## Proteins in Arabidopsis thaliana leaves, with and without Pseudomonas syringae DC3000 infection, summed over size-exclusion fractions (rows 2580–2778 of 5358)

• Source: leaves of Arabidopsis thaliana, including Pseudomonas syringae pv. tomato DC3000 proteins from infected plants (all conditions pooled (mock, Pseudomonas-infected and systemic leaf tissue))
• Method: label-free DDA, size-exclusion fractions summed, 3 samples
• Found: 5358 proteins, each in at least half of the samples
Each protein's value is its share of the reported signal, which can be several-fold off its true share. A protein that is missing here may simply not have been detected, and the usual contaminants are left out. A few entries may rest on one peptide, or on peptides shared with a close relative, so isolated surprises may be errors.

gene	protein_name	organism	amount (ppm)	detected_in
SMC1	Structural maintenance of chromosomes protein 1	Arabidopsis thaliana	15	3/3
carB	Carbamoyl phosphate synthase large chain	Pseudomonas syringae	15	3/3
IPK2b	Inositol polyphosphate multikinase beta	Arabidopsis thaliana	15	3/3
At5g11910	Alpha/beta-Hydrolases superfamily protein	Arabidopsis thaliana	15	3/3
nusA	Transcription termination/antitermination protein NusA	Pseudomonas syringae	15	3/3
RD22	BURP domain protein RD22	Arabidopsis thaliana	15	3/3
rpsT	Small ribosomal subunit protein bS20	Pseudomonas syringae	15	3/3
At4g26555	peptidylprolyl isomerase	Arabidopsis thaliana	15	3/3
At5g14680	Adenine nucleotide alpha hydrolases-like superfamily protein	Arabidopsis thaliana	15	3/3
UCH2	Ubiquitin carboxyl-terminal hydrolase 2	Arabidopsis thaliana	15	3/3
ALAAT2	Alanine aminotransferase 2, mitochondrial	Arabidopsis thaliana	15	3/3
etfB-2	Electron transfer flavoprotein subunit beta	Pseudomonas syringae	15	3/3
atpA	ATP synthase subunit alpha	Pseudomonas syringae	15	3/3
PSPTO_1489	Xenobiotic reductase, putative	Pseudomonas syringae	15	3/3
PSPTO_2029	Oxidoreductase, zinc-binding protein	Pseudomonas syringae	15	2/3
At5g51830	Probable fructokinase-7	Arabidopsis thaliana	15	3/3
RPT2	Root phototropism protein 2	Arabidopsis thaliana	15	3/3
At3g56060	AT3g56060/F18O21_20	Arabidopsis thaliana	15	3/3
SDIRIP1	4a-hydroxytetrahydrobiopterin dehydratase	Arabidopsis thaliana	15	3/3
EMB2738	GTPase Der	Arabidopsis thaliana	15	3/3
PURU2	Formyltetrahydrofolate deformylase 2, mitochondrial	Arabidopsis thaliana	15	3/3
ETFB	Electron transfer flavoprotein subunit beta, mitochondrial	Arabidopsis thaliana	15	3/3
GSTU7	Glutathione S-transferase U7	Arabidopsis thaliana	15	3/3
CATHB2	Cathepsin B-like protease 2	Arabidopsis thaliana	15	3/3
PER33	Peroxidase 33	Arabidopsis thaliana	14	3/3
VPS32.2	Vacuolar protein sorting-associated protein 32 homolog 2	Arabidopsis thaliana	14	3/3
IPS1	Inositol-3-phosphate synthase isozyme 1	Arabidopsis thaliana	14	3/3
secB	Protein-export protein SecB	Pseudomonas syringae	14	3/3
fadB	Fatty acid oxidation complex subunit alpha	Pseudomonas syringae	14	3/3
aspC	Aminotransferase	Pseudomonas syringae	14	3/3
SIF3	Leucine-rich repeat protein kinase family protein	Arabidopsis thaliana	14	3/3
acsA	Acetyl-coenzyme A synthetase	Pseudomonas syringae	14	3/3
MSRB2	Peptide methionine sulfoxide reductase B2, chloroplastic	Arabidopsis thaliana	14	3/3
T22P22_200	At5g11810	Arabidopsis thaliana	14	3/3
At5g59540	1-aminocyclopropane-1-carboxylate oxidase homolog 12	Arabidopsis thaliana	14	3/3
REP	Rab escort protein 1	Arabidopsis thaliana	14	3/3
At1g74320	Probable choline kinase 2	Arabidopsis thaliana	14	3/3
At4g31210	DNA topoisomerase	Arabidopsis thaliana	14	3/3
AAE17	Probable acyl-activating enzyme 17, peroxisomal	Arabidopsis thaliana	14	3/3
At4g36945	PLC-like phosphodiesterases superfamily protein	Arabidopsis thaliana	14	3/3
FAD-OXR	Berberine bridge enzyme-like 22	Arabidopsis thaliana	14	3/3
ENODL15	Early nodulin-like protein 15	Arabidopsis thaliana	14	3/3
PSPTO_5633	DUF3757 domain-containing protein	Pseudomonas syringae	14	3/3
gcvH2	Glycine cleavage system H protein 2	Pseudomonas syringae	14	3/3
typA	Large ribosomal subunit assembly factor BipA	Pseudomonas syringae	14	3/3
TFIIB1	Transcription initiation factor IIB-1	Arabidopsis thaliana	14	3/3
CRC	12S seed storage protein CRC	Arabidopsis thaliana	14	3/3
RPL14A	Large ribosomal subunit protein eL14z	Arabidopsis thaliana	14	3/3
RAF24	RAF-like serine/threonine-protein kinase 24	Arabidopsis thaliana	14	3/3
ITPK4	Inositol 1,3,4-trisphosphate 5/6-kinase 4	Arabidopsis thaliana	14	3/3
At2g32150	At2g32150/F22D22.10	Arabidopsis thaliana	14	3/3
SEC23D	Protein transport protein SEC23 D	Arabidopsis thaliana	14	3/3
RABD2C	Ras-related protein RABD2c	Arabidopsis thaliana	14	3/3
SBT4.14	Subtilisin-like protease SBT4.14	Arabidopsis thaliana	14	3/3
HAG2	Histone acetyltransferase type B catalytic subunit	Arabidopsis thaliana	14	3/3
PAO5	Probable polyamine oxidase 5	Arabidopsis thaliana	14	3/3
At4g00560	NAD(P)-binding Rossmann-fold superfamily protein	Arabidopsis thaliana	14	3/3
AHASS2	Acetolactate synthase small subunit 2, chloroplastic	Arabidopsis thaliana	14	3/3
ALY1	RNA-binding (RRM/RBD/RNP motifs) family protein	Arabidopsis thaliana	14	3/3
GRH1	GRR1-like protein 1	Arabidopsis thaliana	14	3/3
PUX7	Plant UBX domain-containing protein 7	Arabidopsis thaliana	14	3/3
PLAT1	PLAT domain-containing protein 1	Arabidopsis thaliana	14	3/3
PPD5	PsbP domain-containing protein 5, chloroplastic	Arabidopsis thaliana	14	3/3
T11I11.160	AT4g34920/F11I11_160	Arabidopsis thaliana	14	3/3
At5g27390	Tagatose-6-phosphate ketose/aldose isomerase, putative (Mog1/PsbP/DUF1795-like photosystem II reaction center PsbP family protein)	Arabidopsis thaliana	14	3/3
ORP3B	Oxysterol-binding protein-related protein 3B	Arabidopsis thaliana	14	3/3
PSPTO_5216	Lipoprotein, NLPA family	Pseudomonas syringae	14	2/3
At1g03400	1-aminocyclopropane-1-carboxylate oxidase homolog 4	Arabidopsis thaliana	14	3/3
fabG	3-oxoacyl-[acyl-carrier-protein] reductase	Pseudomonas syringae	14	3/3
At2g30720	At2g30720	Arabidopsis thaliana	14	3/3
At4g27595	WEB family protein (DUF827)	Arabidopsis thaliana	14	3/3
RPL19C	Large ribosomal subunit protein eL19y	Arabidopsis thaliana	14	3/3
FLA17	Fasciclin-like arabinogalactan protein 17	Arabidopsis thaliana	14	3/3
VPS35A	Vacuolar protein sorting-associated protein 35A	Arabidopsis thaliana	14	3/3
At5g37475	Eukaryotic translation initiation factor 3 subunit J	Arabidopsis thaliana	14	3/3
KRATOS	Transmembrane protein	Arabidopsis thaliana	14	3/3
ppsA	Phosphoenolpyruvate synthase	Pseudomonas syringae	13	3/3
PSPTO_3925	Gas vesicle protein, putative	Pseudomonas syringae	13	3/3
At4g13180	AT4g13180/F17N18_70	Arabidopsis thaliana	13	3/3
PER42	Peroxidase 42	Arabidopsis thaliana	13	3/3
RPS16A	Small ribosomal subunit protein uS9z	Arabidopsis thaliana	13	3/3
PRL1	Protein pleiotropic regulatory locus 1	Arabidopsis thaliana	13	3/3
RGLG4	E3 ubiquitin-protein ligase RGLG4	Arabidopsis thaliana	13	3/3
lsc-3	levansucrase	Pseudomonas syringae	13	3/3
PER17	Peroxidase 17	Arabidopsis thaliana	13	3/3
UGGT	UDP-glucose:glycoprotein glucosyltransferase	Arabidopsis thaliana	13	3/3
At4g31490	Coatomer subunit beta-2	Arabidopsis thaliana	13	3/3
MAF19.21	Gb|AAF19536.1	Arabidopsis thaliana	13	3/3
F23O10.17	At1g69250	Arabidopsis thaliana	13	3/3
DL4605C	Pleckstrin homology (PH) domain-containing protein	Arabidopsis thaliana	13	3/3
At2g22230	3-hydroxyacyl-[acyl-carrier-protein] dehydratase	Arabidopsis thaliana	13	3/3
At5g58110	AT5g58110/k21l19_90	Arabidopsis thaliana	13	3/3
TWD40-2	Transducin/WD40 repeat-like superfamily protein	Arabidopsis thaliana	13	3/3
MRI1.6	At5g57700	Arabidopsis thaliana	13	3/3
At1g62600	Flavin-containing monooxygenase FMO GS-OX-like 4	Arabidopsis thaliana	13	3/3
PSPTO_1622	Glycine betaine-binding protein, putative	Pseudomonas syringae	13	3/3
At1g27020	2-oxoadipate dioxygenase/decarboxylase	Arabidopsis thaliana	13	3/3
At1g72640	NAD(P)-binding Rossmann-fold superfamily protein	Arabidopsis thaliana	13	3/3
PDX12	Pyridoxal 5'-phosphate synthase-like subunit PDX1.2	Arabidopsis thaliana	13	3/3
RPP0B	Large ribosomal subunit protein uL10y	Arabidopsis thaliana	13	3/3
F26K9_250	Plant invertase/pectin methylesterase inhibitor superfamily protein	Arabidopsis thaliana	13	3/3
PSPTO_4339	Fumarate hydratase class I	Pseudomonas syringae	13	3/3
INVA	Alkaline/neutral invertase A, mitochondrial	Arabidopsis thaliana	13	3/3
FPGS2	Folylpolyglutamate synthase	Arabidopsis thaliana	13	3/3
CLPF	Clp protease adapter protein ClpF, chloroplastic	Arabidopsis thaliana	13	3/3
NRPB5A	DNA-directed RNA polymerases II and IV subunit 5A	Arabidopsis thaliana	13	3/3
PEX7	Peroxisome biogenesis protein 7	Arabidopsis thaliana	13	3/3
DIN4	2-oxoisovalerate dehydrogenase subunit beta 2, mitochondrial	Arabidopsis thaliana	13	3/3
DSPTP1B	Dual specificity protein phosphatase 1B	Arabidopsis thaliana	13	3/3
At5g20060	Alpha/beta-Hydrolases superfamily protein	Arabidopsis thaliana	13	3/3
RPS13A	Small ribosomal subunit protein uS15z	Arabidopsis thaliana	13	3/3
CML27	Probable calcium-binding protein CML27	Arabidopsis thaliana	13	3/3
At1g22410	Phospho-2-dehydro-3-deoxyheptonate aldolase	Arabidopsis thaliana	13	3/3
NRPB8B	DNA-directed RNA polymerases II, IV and V subunit 8B	Arabidopsis thaliana	13	3/3
At1g49740	F14J22.5 protein	Arabidopsis thaliana	13	3/3
At5g34940	Heparanase-like protein 3	Arabidopsis thaliana	13	3/3
VHA-G1	V-type proton ATPase subunit G1	Arabidopsis thaliana	13	3/3
At1g60730	Probable aldo-keto reductase 5	Arabidopsis thaliana	13	3/3
SNX2A	Sorting nexin 2A	Arabidopsis thaliana	13	3/3
At1g20370	F14O10.3 protein	Arabidopsis thaliana	13	3/3
DHNAT1	1,4-dihydroxy-2-naphthoyl-CoA thioesterase 1	Arabidopsis thaliana	13	3/3
At3g15290	3-hydroxyacyl-CoA dehydrogenase family protein	Arabidopsis thaliana	13	3/3
NUDT16	Nudix hydrolase 16, mitochondrial	Arabidopsis thaliana	13	3/3
At2g33180	Uncharacterized protein At2g33180	Arabidopsis thaliana	13	3/3
ATFDB2	F-box protein (DUF295)	Arabidopsis thaliana	13	3/3
At5g39480	Putative F-box protein At5g39480	Arabidopsis thaliana	13	3/3
ACCT1	Acetyl-CoA acetyltransferase 1	Arabidopsis thaliana	13	3/3
RPL35B	Large ribosomal subunit protein uL29y	Arabidopsis thaliana	13	3/3
At5g02890	At5g02890	Arabidopsis thaliana	13	3/3
At4g13720	Inosine triphosphate pyrophosphatase	Arabidopsis thaliana	13	3/3
KU80	ATP-dependent DNA helicase 2 subunit KU80	Arabidopsis thaliana	13	3/3
RPP8L4	Probable disease resistance RPP8-like protein 4	Arabidopsis thaliana	13	3/3
CRT1A	Calreticulin	Arabidopsis thaliana	13	3/3
APS3	ATP-sulfurylase 3, chloroplastic	Arabidopsis thaliana	13	3/3
NRPB11	DNA-directed RNA polymerases II, IV and V subunit 11	Arabidopsis thaliana	13	3/3
DJ1D	Protein DJ-1 homolog D	Arabidopsis thaliana	13	3/3
ATO	Splicing factor SF3a60 homolog	Arabidopsis thaliana	13	3/3
At1g65220	ARM repeat superfamily protein	Arabidopsis thaliana	13	3/3
At2g35820	At2g35820	Arabidopsis thaliana	13	3/3
RABC1	Ras-related protein RABC1	Arabidopsis thaliana	13	3/3
ICDH	Peroxisomal isocitrate dehydrogenase [NADP]	Arabidopsis thaliana	13	3/3
PSPTO_4238	ABC transporter, periplasmic substrate-binding protein	Pseudomonas syringae	13	3/3
At4g04320	Malonyl-CoA decarboxylase family protein	Arabidopsis thaliana	13	3/3
LHCB1.2	Chlorophyll a-b binding protein 3, chloroplastic	Arabidopsis thaliana	13	3/3
RANBP1C	Ran-binding protein 1 homolog c	Arabidopsis thaliana	13	3/3
PSPTO_5180	Cystine ABC transporter, periplasmic cystine binding protein	Pseudomonas syringae	13	3/3
RPL8C	Large ribosomal subunit protein uL2x	Arabidopsis thaliana	12	3/3
At5g46420	16S rRNA processing protein RimM family	Arabidopsis thaliana	12	3/3
LSM7	Sm-like protein LSM7	Arabidopsis thaliana	12	3/3
At3g51660	LS1-like protein	Arabidopsis thaliana	12	3/3
APF2	Aspartyl protease family protein 2	Arabidopsis thaliana	12	3/3
TOL3	TOM1-like protein 3	Arabidopsis thaliana	12	3/3
LEA14	Probable desiccation-related protein LEA14	Arabidopsis thaliana	12	3/3
CSN3	COP9 signalosome complex subunit 3	Arabidopsis thaliana	12	3/3
CKL3	Casein kinase 1-like protein 3	Arabidopsis thaliana	12	3/3
At2g37240	Thioredoxin-like protein AAED1, chloroplastic	Arabidopsis thaliana	12	3/3
pyk	Pyruvate kinase	Pseudomonas syringae	12	3/3
LRS1	AT3g05090/T12H1_5	Arabidopsis thaliana	12	3/3
AAE13	Malonate--CoA ligase	Arabidopsis thaliana	12	3/3
FSD3	Superoxide dismutase [Fe] 3, chloroplastic	Arabidopsis thaliana	12	3/3
MSI2	WD-40 repeat-containing protein MSI2	Arabidopsis thaliana	12	3/3
OEP161	Outer envelope pore protein 16-1, chloroplastic	Arabidopsis thaliana	12	3/3
At5g65840	Thioredoxin superfamily protein	Arabidopsis thaliana	12	3/3
At1g35220	FAM91 carboxy-terminus protein	Arabidopsis thaliana	12	3/3
SPMS	Spermine synthase	Arabidopsis thaliana	12	3/3
CCR4-4	Carbon catabolite repressor protein 4 homolog 4	Arabidopsis thaliana	12	3/3
ENODL14	Early nodulin-like protein 14	Arabidopsis thaliana	12	3/3
gltA	Citrate synthase	Pseudomonas syringae	12	2/3
purB	Adenylosuccinate lyase	Pseudomonas syringae	12	3/3
LIGB	Extradiol ring-cleavage dioxygenase	Arabidopsis thaliana	12	3/3
GLCAK1	Glucuronokinase 1	Arabidopsis thaliana	12	3/3
GALAK	Galacturonokinase	Arabidopsis thaliana	12	3/3
SRP19	Signal recognition particle 19 kDa protein	Arabidopsis thaliana	12	3/3
EPSIN2	Clathrin interactor EPSIN 2	Arabidopsis thaliana	12	3/3
RPL10C	Large ribosomal subunit protein uL16x	Arabidopsis thaliana	12	3/3
SBI1	Leucine carboxyl methyltransferase 1 homolog	Arabidopsis thaliana	12	3/3
At4g24730	Manganese-dependent ADP-ribose/CDP-alcohol diphosphatase	Arabidopsis thaliana	12	3/3
CKA2	Casein kinase II subunit alpha-2	Arabidopsis thaliana	12	3/3
MRF1	MA3 DOMAIN-CONTAINING TRANSLATION REGULATORY FACTOR 1	Arabidopsis thaliana	12	3/3
HOS1	Ubiquitin-protein ligase	Arabidopsis thaliana	12	3/3
BOLA2	Protein BOLA2	Arabidopsis thaliana	12	3/3
TKPR2	Tetraketide alpha-pyrone reductase 2	Arabidopsis thaliana	12	3/3
AGD8	Probable ADP-ribosylation factor GTPase-activating protein AGD8	Arabidopsis thaliana	12	3/3
PSPTO_1506	OmpA family protein	Pseudomonas syringae	12	3/3
gabD-3	Succinate-semialdehyde dehydrogenase	Pseudomonas syringae	12	3/3
At5g08530	NADH dehydrogenase [ubiquinone] flavoprotein 1, mitochondrial	Arabidopsis thaliana	12	3/3
AT3G23760.1	Transferring glycosyl group transferase	Arabidopsis thaliana	12	3/3
DSK2A	Ubiquitin domain-containing protein DSK2a	Arabidopsis thaliana	12	3/3
At3g50560	AT3g50560/T20E23_160	Arabidopsis thaliana	12	3/3
TRZ2	tRNase Z TRZ2, chloroplastic	Arabidopsis thaliana	12	3/3
PPD2	PsbP domain-containing protein 2, chloroplastic	Arabidopsis thaliana	12	3/3
At3g15980	Coatomer subunit beta'-3	Arabidopsis thaliana	12	3/3
NIFU4	NifU-like protein 4, mitochondrial	Arabidopsis thaliana	12	3/3
MNB8.2	At5g52960	Arabidopsis thaliana	12	3/3
SPP3B	Probable sucrose-phosphatase 3b	Arabidopsis thaliana	12	3/3
At4g30620	Nucleoid-associated protein At4g30620, chloroplastic	Arabidopsis thaliana	12	3/3
SDH2-1	Succinate dehydrogenase [ubiquinone] iron-sulfur subunit 1, mitochondrial	Arabidopsis thaliana	12	3/3
CDC48E	Cell division control protein 48 homolog E	Arabidopsis thaliana	12	3/3
GLO3	Peroxisomal (S)-2-hydroxyacid oxidase GLO3	Arabidopsis thaliana	12	3/3